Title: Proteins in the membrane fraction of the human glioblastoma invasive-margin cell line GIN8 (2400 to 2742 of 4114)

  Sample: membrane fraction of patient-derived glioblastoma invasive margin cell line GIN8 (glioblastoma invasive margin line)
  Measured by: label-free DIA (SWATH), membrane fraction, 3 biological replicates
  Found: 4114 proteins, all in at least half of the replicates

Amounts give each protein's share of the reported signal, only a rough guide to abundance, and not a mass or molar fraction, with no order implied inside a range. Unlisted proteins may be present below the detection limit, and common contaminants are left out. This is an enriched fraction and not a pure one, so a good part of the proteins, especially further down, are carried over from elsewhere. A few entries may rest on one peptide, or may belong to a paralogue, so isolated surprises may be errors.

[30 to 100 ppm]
  AARS2 (Alanine--tRNA ligase, mitochondrial): usual location: mitochondrion
  ABHD11 (sn-1-specific diacylglycerol lipase ABHD11): usual location: mitochondrion
  ABHD14B (Putative protein-lysine deacylase ABHD14B): usual location: cytoplasm and nucleus
  ABI2 (Abl interactor 2): usual location: cytoplasm and nucleus
  ACAD11 (Acyl-CoA dehydrogenase family member 11): usual location: peroxisome and mitochondrion
  ACADSB (Short/branched chain specific acyl-CoA dehydrogenase, mitochondrial): usual location: mitochondrion
  ACOT8 (Acyl-coenzyme A thioesterase 8): usual location: peroxisome
  ACOX3 (Peroxisomal acyl-coenzyme A oxidase 3): usual location: peroxisome
  ACTL6A (Actin-like protein 6A): usual location: nucleus
  ACVR1 (Activin receptor type-1): usual location: membrane
  ADAM12 (Disintegrin and metalloproteinase domain-containing protein 12): usual location: cell membrane and secreted
  AFAP1 (Actin filament-associated protein 1): usual location: cytoplasm and cytoskeleton
  AK4 (Adenylate kinase 4, mitochondrial): usual location: mitochondrion
  ALDH6A1 (Methylmalonate-semialdehyde/malonate-semialdehyde dehydrogenase [acylating], mitochondrial): usual location: mitochondrion
  ALG11 (GDP-Man:Man(3)GlcNAc(2)-PP-Dol alpha-1,2-mannosyltransferase): usual location: endoplasmic reticulum
  ANKRD13A (Ankyrin repeat domain-containing protein 13A): usual location: cell membrane and late endosome
  APLP2 (Amyloid beta precursor like protein 2): usual location: cell membrane and nucleus
  APOE (Apolipoprotein E): usual location: secreted and extracellular space
  APPL1 (DCC-interacting protein 13-alpha): usual location: early endosome membrane and nucleus
  ARMC10 (Armadillo repeat-containing protein 10): usual location: endoplasmic reticulum and mitochondrion
  ASAP1 (Arf-GAP with SH3 domain, ANK repeat and PH domain-containing protein 1): usual location: cytoplasm and membrane
  ATG7 (Ubiquitin-like modifier-activating enzyme ATG7): usual location: cytoplasm and preautophagosomal structure
  ATOX1 (Copper transport protein ATOX1)
  ATP6V1D (V-type proton ATPase subunit D): usual location: membrane and cytoplasmic vesicle
  AURKA (Aurora kinase A): usual location: cytoplasm and cytoskeleton
  AURKB (Aurora kinase B): usual location: nucleus and chromosome
  BACE2 (Beta-secretase 2): usual location: cell membrane and Golgi
  BCAM (Basal cell adhesion molecule): usual location: cell membrane
  BCS1L (Mitochondrial chaperone BCS1): usual location: mitochondrion
  BDH1 (D-beta-hydroxybutyrate dehydrogenase, mitochondrial): usual location: mitochondrion
  BICD2 (Protein bicaudal D homolog 2): usual location: Golgi and cytoplasm
  BRI3BP (BRI3-binding protein): usual location: mitochondrion
  C2CD2 (C2 domain-containing protein 2): usual location: membrane
  CASK (Peripheral plasma membrane protein CASK): usual location: nucleus and cytoplasm
  CCDC22 (Coiled-coil domain-containing protein 22): usual location: endosome and cytoplasm
  CCDC50 (Coiled-coil domain-containing protein 50): usual location: cytoplasm
  CDC16 (Cell division cycle protein 16 homolog): usual location: cytoplasm and cytoskeleton
  CDC27 (Cell division cycle protein 27 homolog): usual location: nucleus and cytoplasm
  CDC42EP1 (Cdc42 effector protein 1): usual location: endomembrane system and cytoplasm
  CDK13 (Cyclin-dependent kinase 13): usual location: nucleus
  CEMIP2 (Cell surface hyaluronidase CEMIP2): usual location: cell membrane
  CENPF (Centromere protein F): usual location: cytoplasm and perinuclear region
  CGGBP1 (CGG triplet repeat-binding protein 1): usual location: nucleus
  CHMP7 (Charged multivesicular body protein 7): usual location: cytoplasm and nucleus
  CLIP2 (CAP-Gly domain-containing linker protein 2): usual location: cytoplasm and cytoskeleton
  CLPB (Mitochondrial disaggregase): usual location: mitochondrion
  CMAS (N-acylneuraminate cytidylyltransferase): usual location: nucleus
  CNPY4 (Protein canopy homolog 4): usual location: secreted
  COL4A1 (Collagen alpha-1(IV) chain): usual location: secreted and extracellular space
  COLEC12 (Collectin-12): usual location: membrane
  COMMD9 (COMM domain-containing protein 9): usual location: nucleus and cytoplasmic vesicle
  CPSF6 (Cleavage and polyadenylation specificity factor subunit 6): usual location: nucleus and nucleoplasm
  CPSF7 (Cleavage and polyadenylation specificity factor subunit 7): usual location: nucleus and cytoplasm
  CTBP1 (C-terminal-binding protein 1): usual location: cytoplasm and nucleus
  CUL2 (Cullin-2): usual location: nucleus
  CUL5 (Cullin-5): usual location: nucleus
  DCAKD (Dephospho-CoA kinase domain-containing protein)
  DCBLD2 (Discoidin, CUB and LCCL domain-containing protein 2): usual location: membrane
  DCXR (L-xylulose reductase): usual location: membrane
  DHFR (Dihydrofolate reductase): usual location: mitochondrion and cytoplasm
  DHTKD1 (2-oxoadipate dehydrogenase complex component E1): usual location: mitochondrion
  DKC1 (H/ACA ribonucleoprotein complex subunit DKC1): usual location: nucleus and nucleolus
  DNASE2 (Deoxyribonuclease-2-alpha): usual location: lysosome
  DOCK1 (Dedicator of cytokinesis protein 1): usual location: cytoplasm and membrane
  DOCK9 (Dedicator of cytokinesis protein 9): usual location: endomembrane system
  DPP7 (Dipeptidyl peptidase 2): usual location: lysosome and cytoplasmic vesicle
  DPY19L1 (Protein C-mannosyl-transferase DPY19L1): usual location: endoplasmic reticulum
  DTD1 (D-aminoacyl-tRNA deacylase 1): usual location: nucleus and cytoplasm
  DYNLT1 (Dynein light chain Tctex-type 1): usual location: Golgi and cytoplasm
  EDEM3 (ER degradation-enhancing alpha-mannosidase-like protein 3): usual location: endoplasmic reticulum
  EFHD2 (EF-hand domain-containing protein D2): usual location: membrane raft
  EFR3A (Protein EFR3 homolog A): usual location: cell membrane and cytoplasm
  EI24 (Etoposide-induced protein 2.4 homolog): usual location: nucleus and cytoplasm
  EIF2D (Eukaryotic translation initiation factor 2D): usual location: cytoplasm
  ELAC2 (Zinc phosphodiesterase ELAC protein 2): usual location: mitochondrion and nucleus
  EMC10 (ER membrane protein complex subunit 10): usual location: endoplasmic reticulum and secreted
  EML4 (Echinoderm microtubule-associated protein-like 4): usual location: cytoplasm and cytoskeleton
  ENO2 (Gamma-enolase): usual location: cytoplasm and cell membrane
  ENPP4 (Bis(5'-adenosyl)-triphosphatase ENPP4): usual location: cell membrane
  EPHB4 (Ephrin type-B receptor 4): usual location: cell membrane
  EPN2 (Epsin-2): usual location: cytoplasm and cytoplasmic vesicle
  ERG28 (Ergosterol biosynthetic protein 28 homolog): usual location: endoplasmic reticulum
  ERLEC1 (Endoplasmic reticulum lectin 1): usual location: endoplasmic reticulum
  EXOC5 (Exocyst complex component 5): usual location: cytoplasm and midbody
  EXOC8 (Exocyst complex component 8): usual location: cytoplasm and perinuclear region
  F11R (Junctional adhesion molecule A): usual location: cell junction and tight junction
  FAH (Fumarylacetoacetase)
  FAHD2A (Oxaloacetate tautomerase FAHD2A, mitochondrial): usual location: mitochondrion
  FAM114A1 (Protein NOXP20): usual location: cytoplasm
  FAM120C (Constitutive coactivator of PPAR-gamma-like protein 2)
  FAM20B (Glycosaminoglycan xylosylkinase): usual location: Golgi
  FDX1 (Adrenodoxin, mitochondrial): usual location: mitochondrion
  FDXR (NADPH:adrenodoxin oxidoreductase, mitochondrial): usual location: mitochondrion
  FGF2 (Fibroblast growth factor 2): usual location: secreted and nucleus
  FGFR1 (Fibroblast growth factor receptor 1): usual location: cell membrane and nucleus
  FILIP1 (Filamin-A-interacting protein 1): usual location: cytoplasm and cytoskeleton
  GEMIN5 (Gem-associated protein 5): usual location: nucleus and nucleoplasm
  GET1 (Guided entry of tail-anchored proteins factor 1): usual location: endoplasmic reticulum
  GFPT2 (Glutamine--fructose-6-phosphate aminotransferase [isomerizing] 2)
  GLA (Alpha-galactosidase A): usual location: lysosome
  GLMP (Glycosylated lysosomal membrane protein): usual location: lysosome
  GM2A (Ganglioside GM2 activator): usual location: lysosome
  GMFB (Glia maturation factor beta)
  GMPPB (Mannose-1-phosphate guanylyltransferase catalytic subunit beta): usual location: cytoplasm
  GNG12 (Guanine nucleotide-binding protein G(I)/G(S)/G(O) subunit gamma-12): usual location: cell membrane
  GOLGA4 (Golgin subfamily A member 4): usual location: cytoplasm and Golgi
  GOLIM4 (Golgi integral membrane protein 4): usual location: Golgi and endosome membrane
  GOSR2 (Golgi SNAP receptor complex member 2): usual location: Golgi and endoplasmic reticulum
  GOT1 (Aspartate aminotransferase, cytoplasmic): usual location: cytoplasm
  GSTM2 (Glutathione S-transferase Mu 2): usual location: cytoplasm
  GTPBP4 (GTP-binding protein 4): usual location: nucleus and nucleolus
  H6PD (GDH/6PGL endoplasmic bifunctional protein): usual location: endoplasmic reticulum
  HAGH (Hydroxyacylglutathione hydrolase, mitochondrial): usual location: mitochondrion and cytoplasm
  HAX1 (HCLS1-associated protein X-1): usual location: mitochondrion and endoplasmic reticulum
  HEBP2 (Heme-binding protein 2): usual location: cytoplasm and mitochondrion
  HLTF (Helicase-like transcription factor): usual location: cytoplasm and nucleus
  IFI35 (Interferon-induced 35 kDa protein): usual location: cytoplasm and nucleus
  IFT25 (Intraflagellar transport protein 25 homolog): usual location: cell projection and cilium
  IL6ST (Interleukin-6 receptor subunit beta): usual location: cell membrane and secreted
  ITM2B (Integral membrane protein 2B): usual location: Golgi and cell membrane
  JTB (Protein JTB): usual location: membrane and mitochondrion
  JUP (Junction plakoglobin): usual location: cell junction and adherens junction
  KCNMA1 (Calcium-activated potassium channel subunit alpha-1): usual location: cell membrane
  KCT2 (Keratinocyte-associated transmembrane protein 2): usual location: membrane
  KCTD12 (BTB/POZ domain-containing protein KCTD12): usual location: presynaptic cell membrane and postsynaptic cell membrane
  KIAA2013 (Uncharacterized protein KIAA2013): usual location: membrane
  KPNA4 (Importin subunit alpha-3): usual location: cytoplasm and nucleus
  KRTCAP2 (Dolichyl-diphosphooligosaccharide--protein glycosyltransferase subunit KCP2): usual location: endoplasmic reticulum
  KYAT3 (Kynurenine--oxoglutarate transaminase 3)
  L2HGDH (L-2-hydroxyglutarate dehydrogenase, mitochondrial): usual location: mitochondrion
  LARP4B (La-related protein 4B): usual location: cytoplasm and cytosol
  LARS2 (Leucine--tRNA ligase, mitochondrial): usual location: mitochondrion
  LCP1 (Plastin-2): usual location: cytoplasm and cytoskeleton
  LDB2 (LIM domain-binding protein 2): usual location: nucleus
  LMNB1 (Lamin-B1): usual location: nucleus
  LOXL1 (Lysyl oxidase homolog 1): usual location: secreted and extracellular space
  LPAR1 (Lysophosphatidic acid receptor 1): usual location: cell surface and cell membrane
  LRP8 (Low-density lipoprotein receptor-related protein 8): usual location: cell membrane and secreted
  LRRC40 (Leucine-rich repeat-containing protein 40)
  LSM4 (U6 snRNA-associated Sm-like protein LSm4): usual location: nucleus
  LTN1 (E3 ubiquitin-protein ligase listerin): usual location: cytoplasm and cytosol
  LYRM4 (LYR motif-containing protein 4): usual location: mitochondrion and nucleus
  MACO1 (Macoilin): usual location: nucleus and cell projection
  MACROD1 (ADP-ribose glycohydrolase MACROD1): usual location: nucleus
  MACROH2A1 (Core histone macro-H2A.1): usual location: nucleus and chromosome
  MAIP1 (m-AAA protease-interacting protein 1, mitochondrial): usual location: mitochondrion
  MAN1A1 (Mannosyl-oligosaccharide 1,2-alpha-mannosidase IA): usual location: Golgi
  MAP1S (Microtubule-associated protein 1S): usual location: nucleus and cytoplasm
  MAP7D3 (MAP7 domain-containing protein 3): usual location: cytoplasm and cytoskeleton
  MAPK14 (Mitogen-activated protein kinase 14): usual location: cytoplasm and nucleus
  MARCHF5 (E3 ubiquitin-protein ligase MARCHF5): usual location: mitochondrion and endoplasmic reticulum
  MCM2 (DNA replication licensing factor MCM2): usual location: nucleus and chromosome
  MCM3 (DNA replication licensing factor MCM3): usual location: nucleus and chromosome
  MCM7 (DNA replication licensing factor MCM7): usual location: nucleus and chromosome
  MCU (Calcium uniporter protein, mitochondrial): usual location: mitochondrion
  MFN2 (Mitofusin-2): usual location: mitochondrion
  MICAL1 ([F-actin]-monooxygenase MICAL1): usual location: cytoplasm and cytoskeleton
  MKI67 (Proliferation marker protein Ki-67): usual location: chromosome and nucleus
  MOB4 (MOB-like protein phocein): usual location: cytoplasm and perinuclear region
  MRI1 (Methylthioribose-1-phosphate isomerase): usual location: nucleus and cytoplasm
  MRPL12 (Large ribosomal subunit protein bL12m): usual location: mitochondrion
  MRPL14 (Large ribosomal subunit protein uL14m): usual location: mitochondrion
  MRPL40 (Large ribosomal subunit protein mL40): usual location: mitochondrion
  MRPL46 (Large ribosomal subunit protein mL46): usual location: mitochondrion
  MRPL49 (Large ribosomal subunit protein mL49): usual location: mitochondrion
  MRPL54 (Large ribosomal subunit protein mL54): usual location: mitochondrion
  MRPL55 (Large ribosomal subunit protein mL55): usual location: mitochondrion
  MRPS15 (Small ribosomal subunit protein uS15m): usual location: mitochondrion
  MRPS21 (Small ribosomal subunit protein bS21m): usual location: mitochondrion
  MRPS30 (Large ribosomal subunit protein mL65): usual location: mitochondrion
  MSRA (Mitochondrial peptide methionine sulfoxide reductase): usual location: mitochondrion and cytoplasm
  MSRB2 (Methionine-R-sulfoxide reductase B2, mitochondrial): usual location: mitochondrion
  MT-ND2 (NADH-ubiquinone oxidoreductase chain 2): usual location: mitochondrion
  MTPAP (Poly(A) RNA polymerase, mitochondrial): usual location: cytoplasm and mitochondrion
  MTX1 (Metaxin-1): usual location: membrane and mitochondrion
  NCAPH (Condensin complex subunit 2): usual location: nucleus and cytoplasm
  NCBP1 (Nuclear cap-binding protein subunit 1): usual location: nucleus and cytoplasm
  NDUFB6 (NADH dehydrogenase [ubiquinone] 1 beta subcomplex subunit 6): usual location: mitochondrion
  NF2 (Merlin): usual location: cell projection and filopodium membrane
  NFU1 (NFU1 iron-sulfur cluster scaffold homolog, mitochondrial): usual location: mitochondrion and cytoplasm
  NMD3 (60S ribosomal export protein NMD3): usual location: cytoplasm and nucleus
  NMT2 (Glycylpeptide N-tetradecanoyltransferase 2): usual location: cytoplasm and membrane
  NT5DC1 (5'-nucleotidase domain-containing protein 1)
  NUCB1 (Nucleobindin-1): usual location: Golgi and cytoplasm
  NUMA1 (Nuclear mitotic apparatus protein 1): usual location: nucleus and nucleoplasm
  NUMB (Protein numb homolog): usual location: cell membrane and endosome membrane
  NUP205 (Nuclear pore complex protein Nup205): usual location: nucleus and nuclear pore complex
  NUP54 (Nucleoporin p54): usual location: nucleus and nuclear pore complex
  NUP93 (Nuclear pore complex protein Nup93): usual location: nucleus and nuclear pore complex
  NXF1 (Nuclear RNA export factor 1): usual location: nucleus and nucleoplasm
  ODR4 (Protein odr-4 homolog): usual location: membrane
  OGT (UDP-N-acetylglucosamine--peptide N-acetylglucosaminyltransferase 110 kDa subunit): usual location: nucleus and cytoplasm
  OPA3 (Optic atrophy 3 protein): usual location: mitochondrion
  OPTN (Optineurin): usual location: cytoplasm and perinuclear region
  P3H3 (Prolyl 3-hydroxylase 3): usual location: endoplasmic reticulum
  P3H4 (Endoplasmic reticulum protein SC65): usual location: endoplasmic reticulum
  PACC1 (Proton-activated chloride channel): usual location: cell membrane
  PBDC1 (Protein PBDC1)
  PCK2 (Phosphoenolpyruvate carboxykinase [GTP], mitochondrial): usual location: mitochondrion
  PDGFRB (Platelet-derived growth factor receptor beta): usual location: cell membrane and cytoplasmic vesicle
  PDIA5 (Protein disulfide-isomerase A5): usual location: endoplasmic reticulum
  PEX11B (Peroxisomal membrane protein 11B): usual location: peroxisome
  PHF6 (PHD finger protein 6): usual location: nucleus and nucleolus
  PIP4P1 (Type 1 phosphatidylinositol 4,5-bisphosphate 4-phosphatase): usual location: late endosome membrane and lysosome
  PIP5K1A (Phosphatidylinositol 4-phosphate 5-kinase type-1 alpha): usual location: cell membrane and cytoplasm
  PLAU (Urokinase-type plasminogen activator): usual location: secreted
  PLCB3 (1-phosphatidylinositol 4,5-bisphosphate phosphodiesterase beta-3): usual location: cytoplasm and membrane
  PLCD3 (1-phosphatidylinositol 4,5-bisphosphate phosphodiesterase delta-3): usual location: membrane and cytoplasm
  PLEKHO2 (Pleckstrin homology domain-containing family O member 2)
  PLPBP (Pyridoxal phosphate homeostasis protein)
  PNPLA8 (Calcium-independent phospholipase A2-gamma): usual location: endoplasmic reticulum and mitochondrion
  POGLUT1 (Protein O-glucosyltransferase 1): usual location: endoplasmic reticulum
  POGLUT2 (Protein O-glucosyltransferase 2): usual location: endoplasmic reticulum
  POLR2B (DNA-directed RNA polymerase II subunit RPB2): usual location: nucleus
  PPFIBP1 (Liprin-beta-1): usual location: cytoplasm and cell cortex
  PPOX (Protoporphyrinogen oxidase): usual location: mitochondrion
  PPP2R5D (Serine/threonine-protein phosphatase 2A 56 kDa regulatory subunit delta isoform): usual location: cytoplasm and nucleus
  PRKACA (cAMP-dependent protein kinase catalytic subunit alpha): usual location: cytoplasm and cell membrane
  PRKCD (Protein kinase C delta type): usual location: cytoplasm and perinuclear region
  PRPF8 (Pre-mRNA-processing-splicing factor 8): usual location: nucleus
  PRR11 (Proline-rich protein 11): usual location: cytoplasm and nucleus
  PRRC2A (Protein PRRC2A): usual location: cytoplasm and nucleus
  PRXL2C (Peroxiredoxin-like 2C)
  PSAT1 (Phosphoserine aminotransferase)
  PSMB8 (Proteasome subunit beta type-8): usual location: cytoplasm and nucleus
  PSMD6 (26S proteasome non-ATPase regulatory subunit 6)
  PTBP3 (Polypyrimidine tract-binding protein 3)
  PTPN2 (Tyrosine-protein phosphatase non-receptor type 2): usual location: endoplasmic reticulum and nucleus
  PTPRE (Receptor-type tyrosine-protein phosphatase epsilon): usual location: cell membrane and cytoplasm
  PUS1 (Pseudouridylate synthase 1 homolog): usual location: mitochondrion and nucleus
  PXN (Paxillin): usual location: cytoplasm and cytoskeleton
  PYGM (Glycogen phosphorylase, muscle form)
  QTRT2 (Queuine tRNA-ribosyltransferase accessory subunit 2): usual location: cytoplasm and mitochondrion
  RAB11FIP5 (Rab11 family-interacting protein 5): usual location: cytoplasm and recycling endosome membrane
  RAB5B (Ras-related protein Rab-5B): usual location: cell membrane and early endosome membrane
  RAB6B (Ras-related protein Rab-6B): usual location: Golgi and endoplasmic reticulum
  RANBP2 (E3 SUMO-protein ligase RanBP2): usual location: nucleus and nuclear pore complex
  RBM12 (RNA-binding protein 12): usual location: nucleus
  RBM28 (RNA-binding protein 28): usual location: nucleus and nucleolus
  RBMS1 (RNA-binding motif, single-stranded-interacting protein 1): usual location: nucleus
  REEP3 (Receptor expression-enhancing protein 3): usual location: endoplasmic reticulum
  RFT1 (Man(5)GlcNAc(2)-PP-dolichol translocation protein RFT1): usual location: endoplasmic reticulum
  RHOT2 (Mitochondrial Rho GTPase 2): usual location: mitochondrion
  ROCK1 (Rho-associated protein kinase 1): usual location: cytoplasm and cytoskeleton
  ROCK2 (Rho-associated protein kinase 2): usual location: cytoplasm and cell membrane
  RPLP1 (Large ribosomal subunit protein P1)
  RPS27L (Ribosomal protein eS27-like)
  RRP1 (Ribosomal RNA processing protein 1 homolog A): usual location: nucleus and nucleolus
  RTN4IP1 (NAD(P)H oxidoreductase RTN4IP1, mitochondrial): usual location: mitochondrion
  RUSF1 (RUS family member 1): usual location: membrane
  S100A16 (Protein S100-A16): usual location: nucleus and nucleolus
  SAE1 (SUMO-activating enzyme subunit 1): usual location: nucleus
  SCYL2 (SCY1-like protein 2): usual location: cytoplasmic vesicle and clathrin-coated vesicle
  SDF2 (Stromal cell-derived factor 2): usual location: secreted
  SDHD (Succinate dehydrogenase [ubiquinone] cytochrome b small subunit, mitochondrial): usual location: mitochondrion
  SEC22A (Vesicle-trafficking protein SEC22a): usual location: endoplasmic reticulum
  SEC24A (Protein transport protein Sec24A): usual location: cytoplasmic vesicle and copii-coated vesicle membrane
  SELENOH (Selenoprotein H)
  SERINC3 (Serine incorporator 3): usual location: cell membrane and Golgi
  SERPINB2 (Plasminogen activator inhibitor 2): usual location: cytoplasm and secreted
  SF3B3 (Splicing factor 3B subunit 3): usual location: nucleus
  SFT2D2 (Vesicle transport protein SFT2B): usual location: membrane
  SGPL1 (Sphingosine-1-phosphate lyase 1): usual location: endoplasmic reticulum
  SHMT1 (Serine hydroxymethyltransferase, cytosolic): usual location: cytoplasm
  SHOC2 (Leucine-rich repeat protein SHOC-2): usual location: cytoplasm and nucleus
  SIL1 (Nucleotide exchange factor SIL1): usual location: endoplasmic reticulum
  SIRPA (Tyrosine-protein phosphatase non-receptor type substrate 1): usual location: membrane
  SLC11A2 (Natural resistance-associated macrophage protein 2): usual location: early endosome membrane and apical cell membrane
  SLC25A15 (Mitochondrial ornithine transporter 1): usual location: mitochondrion
  SLC25A29 (Mitochondrial basic amino acids transporter): usual location: mitochondrion
  SLC26A6 (Solute carrier family 26 member 6): usual location: cell membrane and apical cell membrane
  SLC29A1 (Equilibrative nucleoside transporter 1): usual location: basolateral cell membrane and apical cell membrane
  SLC33A1 (Acetyl-coenzyme A transporter 1): usual location: endoplasmic reticulum
  SLC35A4 (SLC35A4 upstream open reading frame protein): usual location: mitochondrion
  SLC35F6 (Solute carrier family 35 member F6): usual location: mitochondrion and lysosome
  SLC9A7 (Sodium/hydrogen exchanger 7): usual location: Golgi and recycling endosome membrane
  SLFN5 (Schlafen family member 5)
  SMAP2 (Stromal membrane-associated protein 2): usual location: cytoplasm
  SMARCA1 (SWI/SNF-related matrix-associated actin-dependent regulator of chromatin subfamily A member 1): usual location: nucleus and chromosome
  SMARCC2 (SWI/SNF complex subunit SMARCC2): usual location: nucleus
  SMC1A (Structural maintenance of chromosomes protein 1A): usual location: nucleus and chromosome
  SNRNP70 (U1 small nuclear ribonucleoprotein 70 kDa): usual location: nucleus and nucleoplasm
  SNX14 (Sorting nexin-14): usual location: lysosome and late endosome membrane
  SORBS2 (Sorbin and SH3 domain-containing protein 2): usual location: cytoplasm and perinuclear region
  SPAST (Spastin): usual location: membrane and endoplasmic reticulum
  SPRYD7 (SPRY domain-containing protein 7)
  SPTLC2 (Serine palmitoyltransferase 2): usual location: endoplasmic reticulum
  SRGAP2 (SLIT-ROBO Rho GTPase-activating protein 2): usual location: cell membrane and cell projection
  SRP72 (Signal recognition particle subunit SRP72): usual location: cytoplasm and endoplasmic reticulum
  SRPK2 (SRSF protein kinase 2): usual location: cytoplasm and nucleus
  SRSF5 (Serine/arginine-rich splicing factor 5): usual location: nucleus
  STAU2 (Double-stranded RNA-binding protein Staufen homolog 2): usual location: cytoplasm and nucleus
  STC2 (Stanniocalcin-2): usual location: secreted
  STEAP1 (STEAP1 protein): usual location: endosome membrane and cell membrane
  STX10 (Syntaxin-10): usual location: Golgi
  STX16 (Syntaxin-16): usual location: Golgi and cytoplasm
  SURF1 (Surfeit locus protein 1): usual location: mitochondrion
  SV2A (Synaptic vesicle glycoprotein 2A): usual location: presynapse and cytoplasmic vesicle
  SYNJ2 (Synaptojanin-2): usual location: cytoplasm and cell membrane
  TAOK3 (Serine/threonine-protein kinase TAO3): usual location: cytoplasm and cell membrane
  TBC1D10B (TBC1 domain family member 10B): usual location: cytoplasm and cell membrane
  TCOF1 (Treacle protein): usual location: nucleus and nucleolus
  THEM6 (Protein THEM6): usual location: secreted
  THNSL1 (Threonine synthase-like 1)
  TIA1 (Cytotoxic granule associated RNA binding protein TIA1): usual location: nucleus and cytoplasm
  TIMMDC1 (Complex I assembly factor TIMMDC1, mitochondrial): usual location: mitochondrion
  TM7SF3 (Transmembrane 7 superfamily member 3): usual location: cell membrane
  TMEM167B (Protein kish-B): usual location: Golgi
  TMEM41A (Transmembrane protein 41A): usual location: membrane
  TMEM9 (Proton-transporting V-type ATPase complex assembly regulator TMEM9): usual location: lysosome and late endosome membrane
  TNFAIP2 (Tumor necrosis factor alpha-induced protein 2)
  TPCN1 (Two pore channel protein 1): usual location: lysosome and endosome membrane
  TPX2 (Targeting protein for Xklp2): usual location: nucleus and cytoplasm
  TRIM3 (Tripartite motif-containing protein 3): usual location: cytoplasm and early endosome
  TRIOBP (TRIO and F-actin-binding protein): usual location: nucleus and cytoplasm
  TRIP12 (E3 ubiquitin-protein ligase TRIP12): usual location: nucleus and nucleoplasm
  TSN (Translin): usual location: cytoplasm and nucleus
  TSPAN9 (Tetraspanin-9): usual location: membrane
  TSR1 (Pre-rRNA-processing protein TSR1 homolog): usual location: nucleus and nucleolus
  TST (Thiosulfate sulfurtransferase): usual location: mitochondrion
  TXN2 (Thioredoxin, mitochondrial): usual location: mitochondrion
  UBA5 (Ubiquitin-like modifier-activating enzyme 5): usual location: cytoplasm and nucleus
  UBLCP1 (Ubiquitin-like domain-containing CTD phosphatase 1): usual location: nucleus
  UBTD2 (Ubiquitin domain-containing protein 2): usual location: cytoplasm
  UGGT2 (UDP-glucose:glycoprotein glucosyltransferase 2): usual location: endoplasmic reticulum
  UPP1 (Uridine phosphorylase 1)
  UQCC1 (Ubiquinol-cytochrome c reductase complex assembly factor 1): usual location: mitochondrion and cytoplasmic vesicle
  UROD (Uroporphyrinogen decarboxylase): usual location: cytoplasm and cytosol
  VMA22 (Vacuolar ATPase assembly protein VMA22): usual location: endosome and lysosome
  VPS11 (Vacuolar protein sorting-associated protein 11 homolog): usual location: endosome and late endosome membrane
  VPS4A (Vacuolar protein sorting-associated protein 4A): usual location: late endosome membrane and midbody
  VPS52 (Vacuolar protein sorting-associated protein 52 homolog): usual location: Golgi and endosome membrane
  VRK1 (Serine/threonine-protein kinase VRK1): usual location: nucleus and cytoplasm
  WASHC5 (WASH complex subunit 5): usual location: cytoplasm and cytosol
  WFS1 (Wolframin): usual location: endoplasmic reticulum and cytoplasmic vesicle
  YARS2 (Tyrosine--tRNA ligase, mitochondrial): usual location: mitochondrion
  YIF1B (Protein YIF1B): usual location: endoplasmic reticulum and Golgi
  ZC3H7B (Zinc finger CCCH domain-containing protein 7B): usual location: nucleus
  ZDHHC13 (Palmitoyltransferase ZDHHC13): usual location: Golgi and cytoplasmic vesicle membrane
  ZDHHC17 (Palmitoyltransferase ZDHHC17): usual location: Golgi and cytoplasmic vesicle membrane
  ZDHHC3 (Palmitoyltransferase ZDHHC3): usual location: Golgi
  ZFR (Zinc finger RNA-binding protein): usual location: nucleus and cytoplasm
  ZNF622 (Cytoplasmic 60S subunit biogenesis factor ZNF622): usual location: cytoplasm and nucleus